Minichromosome maintenance protein 5 (MCM5) in Saccharomyces cerevisiae [P29496]

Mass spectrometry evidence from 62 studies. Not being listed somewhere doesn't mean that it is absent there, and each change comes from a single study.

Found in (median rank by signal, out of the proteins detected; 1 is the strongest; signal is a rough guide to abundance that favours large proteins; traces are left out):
- meiotic cells [#940 of 2600 (1 study)]
- cultured cells [#1300 of 3500 (54 studies, middle half 1000 to 1700)]

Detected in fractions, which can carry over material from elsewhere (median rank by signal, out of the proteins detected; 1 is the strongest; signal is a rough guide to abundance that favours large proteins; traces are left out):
- cultured cells, chromatin [#450 of 4300 (2 studies, 250 to 650)]
- cultured cells, ribosomes [#330 of 1900 (1 study)]
- cultured cells, insoluble fraction [#450 of 3300 (1 study)]
- cultured cells, soluble fraction [#770 of 2700 (1 study)]

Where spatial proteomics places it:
- nucleus [yeast cells]

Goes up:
- Saccharomyces cerevisiae chemostat cultures at dilution rate 0.2 per hour | nitrogen limitation (C/N 30) vs carbon limitation | 1.7-fold (n=2)
- Saccharomyces cerevisiae chemostat cultures at dilution rate 0.2 per hour | nitrogen limitation (C/N 50) vs carbon limitation | 2.2-fold (n=2)
- Saccharomyces cerevisiae chemostat cultures at dilution rate 0.2 per hour | nitrogen limitation (C/N 115) vs carbon limitation | 2.4-fold (n=2)
- Saccharomyces cerevisiae cells | Hsf1 depletion with Msn2/Msn4 deletion vs wild type, at 37 °C for 60 min | 2.3-fold (n=3)
- Saccharomyces cerevisiae anchor-away strain cells | 42 °C for 30 min vs 25 °C, control strain | 2.4-fold (n=3)
- Saccharomyces cerevisiae anchor-away strain cells | 42 °C for 30 min vs 25 °C, Hsf1-depleted Msn2/4-deleted cells | 2.1-fold (n=3)

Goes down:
- wild-type Saccharomyces cerevisiae cells grown in SCD medium | tunicamycin (4 h) vs untreated | 1.8-fold (n=4)
- soluble fraction of Saccharomyces cerevisiae cultures | 46 °C for 10 min vs 25 °C | 2.4-fold (n=3)
- soluble fraction of Saccharomyces cerevisiae cultures | 46 °C for 30 min vs 25 °C | 3-fold (n=3)
- chromatin fraction of alpha-factor G1-arrested Saccharomyces cerevisiae cells | Zeocin vs untreated, in wild-type cells | 2.1-fold (n=3)
- Saccharomyces cerevisiae cells | 42 °C for 60 min vs 25 °C, wild type | 2.2-fold (n=3)

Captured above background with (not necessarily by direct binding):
- anti-GFP pull-downs from Saccharomyces cerevisiae cells | GFP-Psf2 pull-down vs untagged control, S phase | 36000-fold (n=3)
- anti-GFP pull-downs from Saccharomyces cerevisiae cells | GFP-Psf2 pull-down vs untagged control, hydroxyurea-arrested S phase | 20000-fold (n=3)
- LexA affinity purifications of chromatin from G1-arrested Saccharomyces cerevisiae cells | ARS305 origin chromatin purification vs control strain purification | 2.3-fold (n=3)
- GFP-trap pull-downs from Saccharomyces cerevisiae W303 cells | Mcm4-GFP pull-down vs untagged control, both untreated | 23-fold (n=4)
- GFP-trap pull-downs from Saccharomyces cerevisiae W303 cells | Mcm4-GFP pull-down vs untagged control, both with MMS | 7.1-fold (n=3)
- streptavidin pull-downs of desthiobiotin-labeled proteins from Saccharomyces cerevisiae cells | DestniID-Odc1 proximity labeling vs empty-vector control | quantified only in DestniID-Odc1 (n=3)

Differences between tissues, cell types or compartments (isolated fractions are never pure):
- high-speed sedimentation fractions of cross-linked lysate of Saccharomyces cerevisiae cells expressing Myc-tagged Tpk3 | pellet vs supernatant fraction, unstressed | 2.6-fold higher (n=3)